## Adipose explant secretome of mice made obese by intragastric overfeeding versus ad libitum high-fat feeding

Two groups of male C57BL/6J mice reached the same body weight by different routes: one became obese slowly by eating a 60%-fat diet freely for months while receiving saline through an intragastric catheter, and the other was overfed a hypercaloric liquid diet through the catheter for 12 days. After a 24-hour fast, perigonadal fat from each mouse was cultured for 6 hours and the proteins released into the medium were compared. The contrast therefore separates rapid-onset from gradually developed obesity at equal weight, though the two groups also differ in diet composition and route of feeding.

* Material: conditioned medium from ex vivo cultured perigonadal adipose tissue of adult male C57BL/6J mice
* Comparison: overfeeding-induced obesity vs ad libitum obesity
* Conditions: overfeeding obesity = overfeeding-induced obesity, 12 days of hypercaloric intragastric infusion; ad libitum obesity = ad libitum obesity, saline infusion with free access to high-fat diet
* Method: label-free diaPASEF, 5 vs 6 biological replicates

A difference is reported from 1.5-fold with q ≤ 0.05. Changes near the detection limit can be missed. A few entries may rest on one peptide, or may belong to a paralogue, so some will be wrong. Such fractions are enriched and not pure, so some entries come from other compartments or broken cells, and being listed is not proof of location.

Of 4354 proteins compared, 69 were higher and 17 lower in “overfeeding obesity” than in “ad libitum obesity”.

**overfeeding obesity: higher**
* Me3, NADP-dependent malic enzyme, mitochondrial  6-fold, 5/5 agree, q=0.01
* Hsd11b1, 11-beta-hydroxysteroid dehydrogenase 1  5.4-fold, 5/5 agree, q=0.03
* Ercc6, DNA excision repair protein ERCC-6  5.2-fold, 5/5 agree, q=0.009
* Pdk2, [Pyruvate dehydrogenase (acetyl-transferring)] kinase isozyme 2, mitochondrial  4.2-fold, 5/5 agree, q=0.03
* Igf2, Insulin-like growth factor 2  3.9-fold, 5/5 agree, q=0.02
* Acly, ATP-citrate synthase  3.5-fold, 5/5 agree, q=0.01
* Rab4a, Ras-related protein Rab-4A  3.4-fold, 5/5 agree, q=0.02
* Arg1, Arginase-1  3.2-fold, 5/5 agree, q=0.002
* Pdk1, [Pyruvate dehydrogenase (acetyl-transferring)] kinase isozyme 1, mitochondrial  3.1-fold, 5/5 agree, q=0.02
* Ube3c, Ubiquitin-protein ligase E3C  3.1-fold, 5/5 agree, q=0.02
* Me1, NADP-dependent malic enzyme  3.1-fold, 5/5 agree, q=0.002
* Pdha1, Pyruvate dehydrogenase E1 component subunit alpha, somatic form, mitochondrial  3-fold, 5/5 agree, q=0.003
* Emilin1, EMILIN-1  2.9-fold, 5/5 agree, q=0.02
* Lyrm7, Complex III assembly factor LYRM7  2.9-fold, 5/5 agree, q=0.02
* Fdps, Farnesyl pyrophosphate synthase  2.8-fold, 5/5 agree, q=0.002
* Tmem120b, Transmembrane protein 120B  2.8-fold, 5/5 agree, q=0.02
* Acaca, Acetyl-CoA carboxylase 1  2.6-fold, 5/5 agree, q=0.03
* Pc, Pyruvate carboxylase, mitochondrial  2.5-fold, 5/5 agree, q=0.04
* Pdhb, Pyruvate dehydrogenase E1 component subunit beta, mitochondrial  2.4-fold, 5/5 agree, q=0.01
* Endog, Endonuclease G, mitochondrial  2.4-fold, 5/5 agree, q=0.003
* Timm13, Mitochondrial import inner membrane translocase subunit Tim13  2.4-fold, 5/5 agree, q=0.02
* Cs, Citrate synthase, mitochondrial  2.3-fold, 5/5 agree, q=0.02
* Idi1, Isopentenyl-diphosphate Delta-isomerase 1  2.3-fold, 5/5 agree, q=0.01
* Prdx3, Thioredoxin-dependent peroxide reductase, mitochondrial  2.2-fold, 5/5 agree, q=0.02
* Timm10, Mitochondrial import inner membrane translocase subunit Tim10  2.2-fold, 5/5 agree, q=0.04
* Idh3a, Isocitrate dehydrogenase [NAD] subunit alpha, mitochondrial  2.2-fold, 5/5 agree, q=0.01
* Timm8a1, Mitochondrial import inner membrane translocase subunit Tim8 A  2.2-fold, 5/5 agree, q=0.02
* Acaa2, 3-ketoacyl-CoA thiolase, mitochondrial  2.2-fold, 5/5 agree, q=0.03
* Ak2, Adenylate kinase 2, mitochondrial  2.2-fold, 5/5 agree, q=0.01
* Cox17, Cytochrome c oxidase copper chaperone  2.1-fold, 5/5 agree, q=0.02
* Timm9, Mitochondrial import inner membrane translocase subunit Tim9  2.1-fold, 5/5 agree, q=0.02
* Sucla2, Succinate--CoA ligase [ADP-forming] subunit beta, mitochondrial  2.1-fold, 5/5 agree, q=0.04
* Mmab, Corrinoid adenosyltransferase MMAB  2.1-fold, 5/5 agree, q=0.03
* Gbe1, 1,4-alpha-glucan-branching enzyme  2.1-fold, 5/5 agree, q=0.02
* Serhl, Serine hydrolase-like protein  2.1-fold, 5/5 agree, q=0.03
* Thrsp, Thyroid hormone-inducible hepatic protein  2.1-fold, 5/5 agree, q=0.02
* Timm8b, Mitochondrial import inner membrane translocase subunit Tim8 B  2.1-fold, 5/5 agree, q=0.02
* Kgd4, Alpha-ketoglutarate dehydrogenase component 4  2.1-fold, 5/5 agree, q=0.04
* Q9CWB7, Glutaredoxin-like protein C5orf63 homolog  2.1-fold, 5/5 agree, q=0.02
* Cmc2, COX assembly mitochondrial protein 2 homolog  2-fold, 5/5 agree, q=0.04
* Whamm, WASP homolog-associated protein with actin, membranes and microtubules  2-fold, 5/5 agree, q=0.05
* Ppif, Peptidyl-prolyl cis-trans isomerase F, mitochondrial  2-fold, 5/5 agree, q=0.03
* Ak3, GTP:AMP phosphotransferase AK3, mitochondrial  2-fold, 5/5 agree, q=0.02
* Rmdn1, Regulator of microtubule dynamics protein 1  2-fold, 5/5 agree, q=0.03
* Acss3, Acyl-CoA synthetase short-chain family member 3, mitochondrial  1.9-fold, 5/5 agree, q=0.05
* Glrx5, Glutaredoxin-related protein 5, mitochondrial  1.9-fold, 5/5 agree, q=0.02
* Isoc2b, Isochorismatase domain-containing protein 2B  1.9-fold, 5/5 agree, q=0.03
* Tsfm, Elongation factor Ts, mitochondrial  1.9-fold, 5/5 agree, q=0.02
* Mecr, Enoyl-[acyl-carrier-protein] reductase, mitochondrial  1.9-fold, 5/5 agree, q=0.02
* Fabp5, Fatty acid-binding protein 5  1.9-fold, 5/5 agree, q=0.04
* Gfer, FAD-linked sulfhydryl oxidase ALR  1.9-fold, 5/5 agree, q=0.01
* G6pdx, Glucose-6-phosphate 1-dehydrogenase X  1.8-fold, 5/5 agree, q=0.02
* Ndufab1, Acyl carrier protein, mitochondrial  1.8-fold, 5/5 agree, q=0.05
* Echs1, Enoyl-CoA hydratase, mitochondrial  1.8-fold, 5/5 agree, q=0.02
* Acp6, Lysophosphatidic acid phosphatase type 6  1.8-fold, 5/5 agree, q=0.04
* Pdhx, Pyruvate dehydrogenase protein X component, mitochondrial  1.8-fold, 5/5 agree, q=0.03
* Cnst, Consortin  1.7-fold, 5/5 agree, q=0.02
* Yme1l1, ATP-dependent zinc metalloprotease YME1L1  1.7-fold, 5/5 agree, q=0.03
* Diablo, Diablo IAP-binding mitochondrial protein  1.7-fold, 5/5 agree, q=0.02
* Aldh2, Aldehyde dehydrogenase, mitochondrial  1.7-fold, 5/5 agree, q=0.05
* Fech, Ferrochelatase, mitochondrial  1.7-fold, 5/5 agree, q=0.04
* Tkt, Transketolase  1.7-fold, 5/5 agree, q=0.03
* Rpia, Ribose-5-phosphate isomerase  1.7-fold, 5/5 agree, q=0.03
* Eno2, Gamma-enolase  1.6-fold, 5/5 agree, q=0.02
* Crat, Carnitine O-acetyltransferase  1.6-fold, 5/5 agree, q=0.05
* Nudt7, Peroxisomal coenzyme A diphosphatase NUDT7  1.6-fold, 5/5 agree, q=0.04
* Bola3, BolA-like protein 3  1.6-fold, 5/5 agree, q=0.02
* Nfu1, NFU1 iron-sulfur cluster scaffold homolog, mitochondrial  1.6-fold, 5/5 agree, q=0.04
* Mavs, Mitochondrial antiviral-signaling protein  1.5-fold, 5/5 agree, q=0.04

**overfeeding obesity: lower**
* Chdh, Choline dehydrogenase, mitochondrial  7.9-fold, 3/3 agree, q=0.02
* Inmt, Indolethylamine N-methyltransferase  3.7-fold, 5/5 agree, q=0.02
* Tpsb2, Tryptase beta-2  2.8-fold, 5/5 agree, q=0.05
* Mcpt4, Mast cell protease 4  2.7-fold, 5/5 agree, q=0.04
* Src, Proto-oncogene tyrosine-protein kinase Src  2.2-fold, 5/5 agree, q=0.04
* Gss, Glutathione synthetase  2.2-fold, 5/5 agree, q=0.02
* Bid, BH3-interacting domain death agonist  2-fold, 5/5 agree, q=0.03
* Pgm3, Phosphoacetylglucosamine mutase  1.8-fold, 5/5 agree, q=0.02
* Acy3, N-acyl-aromatic-L-amino acid amidohydrolase (carboxylate-forming)  1.7-fold, 5/5 agree, q=0.02
* Phykpl, 5-phosphohydroxy-L-lysine phospho-lyase  1.7-fold, 5/5 agree, q=0.03
* Lta4h, Leukotriene A-4 hydrolase  1.6-fold, 5/5 agree, q=0.04
* Dnajb4, DnaJ homolog subfamily B member 4  1.6-fold, 5/5 agree, q=0.03
* Ppp6c, Serine/threonine-protein phosphatase 6 catalytic subunit  1.6-fold, 5/5 agree, q=0.05
* Septin8, Septin-8  1.6-fold, 5/5 agree, q=0.05
* Fah, Fumarylacetoacetase  1.5-fold, 5/5 agree, q=0.04
* Asl, Argininosuccinate lyase  1.5-fold, 5/5 agree, q=0.03

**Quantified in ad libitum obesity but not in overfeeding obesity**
* Eva1c, Protein eva-1 homolog C  5/6 replicates

Media from overfed fat held more de novo lipogenesis enzymes (ATP-citrate synthase, acetyl-CoA carboxylase 1, malic enzymes Me1 and Me3, Thrsp, glucose-6-phosphate dehydrogenase) along with pyruvate dehydrogenase subunits, pyruvate dehydrogenase kinases and citrate synthase, consistent with fat tissue converting surplus nutrient into fatty acid. The mast cell proteases tryptase beta-2 and Mcpt4 were lower, suggesting fewer or less active mast cells in the overfed tissue. Because the medium mixes secreted proteins with material leaking from cells, many of these intracellular enzymes likely reflect their tissue content rather than active secretion.